## Polar metabolites identified in ileal contents of saline-treated C57BL/6J mice

Young male-or-female C57BL/6J mice, starting at three weeks of age, received saline by gavage for eight weeks as the control group of a study on sodium fluoride toxicity to the intestine. After euthanasia, the contents of the ileum (the last segment of the small intestine) were collected. They were extracted with aqueous methanol, which favours polar and moderately polar small molecules, and analysed by untargeted LC-MS/MS. Compounds were named by matching fragment spectra to libraries.

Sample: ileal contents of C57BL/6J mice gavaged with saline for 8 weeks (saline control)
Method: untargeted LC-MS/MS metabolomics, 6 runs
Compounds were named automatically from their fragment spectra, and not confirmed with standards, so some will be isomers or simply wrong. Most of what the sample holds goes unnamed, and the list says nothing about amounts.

Citric acid: seen in 6 of 6 runs; Cysteine-S-sulfate: seen in 6 of 6 runs; gamma-Glutamylmethionine: seen in 6 of 6 runs; Glu-Tyr: seen in 6 of 6 runs; Glutamine: seen in 6 of 6 runs; Histidine: seen in 6 of 6 runs; Malic acid: seen in 6 of 6 runs; N-Acetylglutamic acid: seen in 6 of 6 runs; N-Acetylmethionine: seen in 6 of 6 runs; N-Formylmethionine: seen in 6 of 6 runs; N6-Succinyladenosine: seen in 6 of 6 runs; Pantothenic acid: seen in 6 of 6 runs; Serine: seen in 6 of 6 runs; Taurine: seen in 6 of 6 runs; Tryptophan: seen in 6 of 6 runs.
Tyrosine: seen in 6 of 6 runs; Allantoin: seen in 5 of 6 runs; Deoxyuridine: seen in 5 of 6 runs; Glutamic acid: seen in 5 of 6 runs; N-Lactoyl-tyrosine: seen in 5 of 6 runs; Phenyl sulfate: seen in 5 of 6 runs; 4-Hydroxyhippuric acid: seen in 4 of 6 runs; 5-Methyluridine: seen in 4 of 6 runs; Aspartic acid: seen in 4 of 6 runs; N-Acetylphenylalanine: seen in 4 of 6 runs; Phenylalanine: seen in 4 of 6 runs; Pseudouridine: seen in 4 of 6 runs; Threonine: seen in 4 of 6 runs; Uric acid: seen in 4 of 6 runs; Adipoylglycine: seen in 3 of 6 runs.
Arginine: seen in 3 of 6 runs; Asp-Phe: seen in 3 of 6 runs; gamma-Glutamylalanine: seen in 3 of 6 runs; Gly-Tyr: seen in 3 of 6 runs; Methionine: seen in 3 of 6 runs; N-Acetyltryptophan: seen in 3 of 6 runs; Glycyl-Valine: seen in 2 of 6 runs.

Most identifications are free amino acids, N-acetylated amino acids and short peptides, including gamma-glutamyl dipeptides, as expected for digesta in the small intestine. Phenyl sulfate and 4-hydroxyhippuric acid are host–microbe co-metabolites of aromatic amino acids.